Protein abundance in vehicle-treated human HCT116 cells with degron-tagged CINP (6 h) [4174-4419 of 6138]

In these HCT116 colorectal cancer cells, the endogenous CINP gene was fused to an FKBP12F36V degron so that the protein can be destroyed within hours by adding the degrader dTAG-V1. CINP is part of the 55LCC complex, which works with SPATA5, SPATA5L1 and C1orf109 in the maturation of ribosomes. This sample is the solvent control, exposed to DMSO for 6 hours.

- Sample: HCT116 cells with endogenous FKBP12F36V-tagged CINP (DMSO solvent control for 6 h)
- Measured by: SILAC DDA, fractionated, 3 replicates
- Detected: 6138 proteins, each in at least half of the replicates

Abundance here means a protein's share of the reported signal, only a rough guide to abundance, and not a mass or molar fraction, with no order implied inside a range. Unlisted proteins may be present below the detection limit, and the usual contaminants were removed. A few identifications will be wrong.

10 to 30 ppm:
- ABCB6 – ATP-binding cassette sub-family B member 6
- ABHD6 – Monoacylglycerol lipase ABHD6
- ACBD5 – Acyl-CoA-binding domain-containing protein 5
- ACTR1B – Beta-centractin
- AFF4 – AF4/FMR2 family member 4
- AHDC1 – Transcription factor Gibbin
- AHNAK2 – Protein AHNAK2
- AJUBA – LIM domain-containing protein ajuba
- AKT1S1 – Proline-rich AKT1 substrate 1
- ALDH16A1 – Aldehyde dehydrogenase family 16 member A1
- ANAPC5 – Anaphase-promoting complex subunit 5
- ANKRD54 – Ankyrin repeat domain-containing protein 54
- AP2S1 – AP-2 complex subunit sigma
- APBB2 – Amyloid beta precursor protein binding family B member 2
- APOBEC3B/APOBEC3A – DNA dC->dU-editing enzyme APOBEC-3B
- APOBEC3C – DNA dC->dU-editing enzyme APOBEC-3C
- APTX – Aprataxin
- ARAP2 – Arf-GAP with Rho-GAP domain, ANK repeat and PH domain-containing protein 2
- ARFGAP3 – ADP-ribosylation factor GTPase-activating protein 3
- ARFGEF2 – Brefeldin A-inhibited guanine nucleotide-exchange protein 2
- ARHGEF4 – Rho guanine nucleotide exchange factor 4
- ARRB1 – Beta-arrestin-1
- ATF1 – Cyclic AMP-dependent transcription factor ATF-1
- ATP2C1 – Calcium-transporting ATPase type 2C member 1
- ATP5MK – ATP synthase F(0) complex subunit k, mitochondrial
- BCAP29 – B-cell receptor-associated protein 29
- BECN1 – Beclin-1
- BICD1 – Protein bicaudal D homolog 1
- BLOC1S3 – Biogenesis of lysosome-related organelles complex 1 subunit 3
- BORCS7 – BLOC-1-related complex subunit 7
- C5orf22 – UPF0489 protein C5orf22
- CAAP1 – Caspase activity and apoptosis inhibitor 1
- CACUL1 – CDK2-associated and cullin domain-containing protein 1
- CBLL1 – E3 ubiquitin-protein ligase Hakai
- CCDC90B – Coiled-coil domain-containing protein 90B, mitochondrial
- CCNL2 – Cyclin-L2
- CD276 – CD276 antigen
- CD46 – Membrane cofactor protein
- CDC26 – Anaphase-promoting complex subunit CDC26
- CDC37L1 – Hsp90 co-chaperone Cdc37-like 1
- CDCA2 – Cell division cycle-associated protein 2
- CENPB – Major centromere autoantigen B
- CENPF – Centromere protein F
- CERS6 – Ceramide synthase 6
- CERT1 – Ceramide transfer protein
- CGGBP1 – CGG triplet repeat-binding protein 1
- CHCHD1 – Small ribosomal subunit protein mS37
- CHURC1-FNTB – Protein farnesyltransferase subunit beta
- CLN5 – Bis(monoacylglycero)phosphate synthase CLN5
- CLYBL – Citramalyl-CoA lyase, mitochondrial
- CNNM2 – Metal transporter CNNM2
- COL6A1 – Collagen alpha-1(VI) chain
- COMTD1 – Catechol O-methyltransferase domain-containing protein 1
- CORO1A – Coronin-1A
- COX19 – Cytochrome c oxidase assembly protein COX19
- CPA4 – Carboxypeptidase A4
- CREBBP – CREB-binding protein
- DCAF8 – DDB1- and CUL4-associated factor 8
- DENND10/DENND10P1 – DENN domain-containing protein 10
- DERA – Deoxyribose-phosphate aldolase
- DHRS2 – Dehydrogenase/reductase SDR family member 2, mitochondrial
- DIAPH2 – Protein diaphanous homolog 2
- DKK1 – Dickkopf-related protein 1
- DLGAP4 – Disks large-associated protein 4
- DMAC2 – Distal membrane-arm assembly complex protein 2
- DOCK9 – Dedicator of cytokinesis 9
- DST – Dystonin
- DUSP11 – RNA/RNP complex-1-interacting phosphatase
- ECT2 – Protein ECT2
- EMC10 – ER membrane protein complex subunit 10
- EMC6 – ER membrane protein complex subunit 6
- ENPP4 – Bis(5'-adenosyl)-triphosphatase ENPP4
- EREG – Proepiregulin
- ERICH5 – Glutamate-rich protein 5
- ETNK1 – Ethanolamine kinase 1
- FAM32A – Protein FAM32A
- FAM83F – Protein FAM83F
- FANCD2 – Fanconi anemia group D2 protein
- FASTKD5 – FAST kinase domain-containing protein 5, mitochondrial
- FBXL6 – F-box/LRR-repeat protein 6
- FER – Tyrosine-protein kinase Fer
- FNBP1L – Formin-binding protein 1-like
- FOCAD – Focadhesin
- GALM – Galactose mutarotase
- GLA – Alpha-galactosidase A
- GLOD4 – Glyoxalase domain-containing protein 4
- GOLPH3 – Golgi phosphoprotein 3
- GRK2 – Beta-adrenergic receptor kinase 1
- GULP1 – PTB domain-containing engulfment adapter protein 1
- GUSB – Beta-glucuronidase
- HACD2 – Very-long-chain (3R)-3-hydroxyacyl-CoA dehydratase 2
- HDAC8 – Histone deacetylase 8
- HDDC3 – Guanosine-3',5'-bis(diphosphate) 3'-pyrophosphohydrolase MESH1
- HID1 – Protein HID1
- HOMER1 – Homer protein homolog 1
- IER3IP1 – Immediate early response 3-interacting protein 1
- IFRD2 – Interferon-related developmental regulator 2
- INSR – Insulin receptor
- KANSL1 – KAT8 regulatory NSL complex subunit 1
- KCTD5 – BTB/POZ domain-containing protein KCTD5
- KDSR – 3-ketodihydrosphingosine reductase
- KIF21A – Kinesin-like protein KIF21A
- KIF3A – Kinesin-like protein KIF3A
- KLHDC4 – Kelch domain-containing protein 4
- L3MBTL3 – Lethal(3)malignant brain tumor-like protein 3
- LAMTOR4 – Ragulator complex protein LAMTOR4
- LCMT1 – Leucine carboxyl methyltransferase 1
- LGALSL – Galectin-related protein
- LNPEP – Leucyl-cystinyl aminopeptidase
- LRCH4 – Leucine-rich repeat and calponin homology domain-containing protein 4
- LRRC20 – Leucine-rich repeat-containing protein 20
- LRRC58 – Leucine-rich repeat-containing protein 58
- LYRM4 – LYR motif-containing protein 4
- MAGEE2 – Melanoma-associated antigen E2
- MAL2 – Protein MAL2
- MAN1A1 – Mannosyl-oligosaccharide 1,2-alpha-mannosidase IA
- MAP3K7 – Mitogen-activated protein kinase kinase kinase 7
- MDM2 – E3 ubiquitin-protein ligase Mdm2
- MEAF6 – Chromatin modification-related protein MEAF6
- MED10 – Mediator of RNA polymerase II transcription subunit 10
- MED18 – Mediator of RNA polymerase II transcription subunit 18
- MED28 – Mediator of RNA polymerase II transcription subunit 28
- MELTF – Melanotransferrin
- MICU2 – Calcium uptake protein 2, mitochondrial
- MIDEAS – Mitotic deacetylase-associated SANT domain protein
- MOCS3 – Adenylyltransferase and sulfurtransferase MOCS3
- MRFAP1 – MORF4 family-associated protein 1
- MRPL2 – Large ribosomal subunit protein uL2m
- MST1R – Macrophage-stimulating protein receptor
- MSX2 – Homeobox protein MSX-2
- MT-ATP6 – ATP synthase F(0) complex subunit a
- MTFMT – Methionyl-tRNA formyltransferase, mitochondrial
- MTFR1 – Mitochondrial fission regulator 1
- MTG2 – Mitochondrial ribosome-associated GTPase 2
- MTIF3 – Translation initiation factor IF-3, mitochondrial
- MYO5B – Unconventional myosin-Vb
- N4BP1 – NEDD4-binding protein 1
- NAA35 – N-alpha-acetyltransferase 35, NatC auxiliary subunit
- NAV1 – Neuron navigator 1
- NDUFV3 – NADH dehydrogenase [ubiquinone] flavoprotein 3, mitochondrial
- NECAP1 – Adaptin ear-binding coat-associated protein 1
- NOL3 – Nucleolar protein 3
- NRF1 – Nuclear respiratory factor 1
- NSL1 – Kinetochore-associated protein NSL1 homolog
- NTHL1 – Endonuclease III-like protein 1
- NUMBL – Numb-like protein
- OCRL – Inositol polyphosphate 5-phosphatase OCRL
- OPTN – Optineurin
- ORC1 – Origin recognition complex subunit 1
- OSBPL11 – Oxysterol-binding protein-related protein 11
- OSGEPL1 – tRNA N6-adenosine threonylcarbamoyltransferase, mitochondrial
- PANX1 – Pannexin-1
- PDSS2 – All trans-polyprenyl-diphosphate synthase PDSS2
- PEX3 – Peroxisomal biogenesis factor 3
- PIGK – GPI-anchor transamidase
- PIP4P1 – Type 1 phosphatidylinositol 4,5-bisphosphate 4-phosphatase
- PLEKHF1 – Pleckstrin homology domain-containing family F member 1
- POLA2 – DNA polymerase alpha subunit B
- POLD3 – DNA polymerase delta subunit 3
- POLE4 – DNA polymerase epsilon subunit 4
- POLG2 – DNA polymerase subunit gamma-2
- POLR1F – DNA-directed RNA polymerase I subunit RPA43
- POLR3H – DNA-directed RNA polymerase III subunit RPC8
- PPM1D – Protein phosphatase 1D
- PRR5-ARHGAP8 – PRR5-ARHGAP8 readthrough
- PRRC2B – Protein PRRC2B
- PRXL2B – Prostamide/prostaglandin F synthase
- PUS7L – Pseudouridylate synthase PUS7L
- RAB11FIP5 – Rab11 family-interacting protein 5
- RAB3IL1 – Guanine nucleotide exchange factor for Rab-3A
- RAC3 – Ras-related C3 botulinum toxin substrate 3
- RALBP1 – RalA-binding protein 1
- RAVER2 – Ribonucleoprotein PTB-binding 2
- RB1CC1 – RB1-inducible coiled-coil protein 1
- RBM38 – RNA-binding protein 38
- RBM4B – RNA-binding protein 4B
- RDH10 – Retinol dehydrogenase 10
- RELB – Transcription factor RelB
- RELCH – RAB11-binding protein RELCH
- RGPD5 – RANBP2-like and GRIP domain-containing protein 5/6
- RHOB – Rho-related GTP-binding protein RhoB
- RMND5A – E3 ubiquitin-protein transferase RMND5A
- RPAP1 – RNA polymerase II-associated protein 1
- RPE – Ribulose-phosphate 3-epimerase
- RPS6KA5 – Ribosomal protein S6 kinase alpha-5
- RUSC1 – AP-4 complex accessory subunit RUSC1
- SEPHS2 – Selenide, water dikinase 2
- SIPA1L3 – Signal-induced proliferation-associated 1-like protein 3
- SLBP – Histone RNA hairpin-binding protein
- SLC20A2 – Sodium-dependent phosphate transporter 2
- SLC27A3 – Long-chain fatty acid transport protein 3
- SLC30A7 – Zinc transporter 7
- SLC35F6 – Solute carrier family 35 member F6
- SMIM13 – Small integral membrane protein 13
- SMPDL3B – Acid sphingomyelinase-like phosphodiesterase 3b
- SNX4 – Sorting nexin-4
- SPINDOC – Spindlin interactor and repressor of chromatin-binding protein
- SPRYD7 – SPRY domain-containing protein 7
- SPTBN2 – Spectrin beta chain, non-erythrocytic 2
- SRC – Proto-oncogene tyrosine-protein kinase Src
- SRCAP – Helicase SRCAP
- SSNA1 – Microtubule nucleation factor SSNA1
- STX17 – Syntaxin-17
- SVIL – Supervillin
- TADA1 – Transcriptional adapter 1
- TAMM41 – Phosphatidate cytidylyltransferase, mitochondrial
- TAOK2 – Serine/threonine-protein kinase TAO2
- TBC1D5 – TBC1 domain family member 5
- TDP2 – Tyrosyl-DNA phosphodiesterase 2
- TDRKH – Tudor and KH domain-containing protein
- TEFM – Transcription elongation factor, mitochondrial
- TESC – Calcineurin B homologous protein 3
- THADA – tRNA (32-2'-O)-methyltransferase regulator THADA
- THAP12 – 52 kDa repressor of the inhibitor of the protein kinase
- THAP4 – Peroxynitrite isomerase THAP4
- TMEM230 – Transmembrane protein 230
- TMEM245 – Transmembrane protein 245
- TMEM68 – DGAT1/2-independent enzyme synthesizing storage lipids
- TNS3 – Tensin-3
- TOE1 – Target of EGR1 protein 1
- TRIAP1 – TP53-regulated inhibitor of apoptosis 1
- TRIB1 – Tribbles homolog 1
- TRIM21 – E3 ubiquitin-protein ligase TRIM21
- TRIM24 – Transcription intermediary factor 1-alpha
- TRMT10A – tRNA methyltransferase 10 homolog A
- TTF1 – Transcription termination factor 1
- TTF2 – Transcription termination factor 2
- TXN2 – Thioredoxin, mitochondrial
- TYSND1 – Peroxisomal leader peptide-processing protease
- VAMP7 – Vesicle-associated membrane protein 7
- VKORC1 – Vitamin K epoxide reductase complex subunit 1
- VMA12 – Vacuolar ATPase assembly protein VMA12
- VPS13D – Intermembrane lipid transfer protein VPS13D
- VPS16 – Vacuolar protein sorting-associated protein 16 homolog
- VPS18 – Vacuolar protein sorting-associated protein 18 homolog
- VPS51 – Vacuolar protein sorting-associated protein 51 homolog
- VTI1B – Vesicle transport through interaction with t-SNAREs homolog 1B
- WASHC4 – WASH complex subunit 4
- WASL – Actin nucleation-promoting factor WASL
- WFS1 – Wolframin
- WIPF2 – WAS/WASL-interacting protein family member 2
- YIPF3 – Protein YIPF3
- ZDHHC13 – Palmitoyltransferase ZDHHC13
- ZFP36L1 – mRNA decay activator protein ZFP36L1
- ZNF143 – Zinc finger protein 143
- ZNF362 – Zinc finger protein 362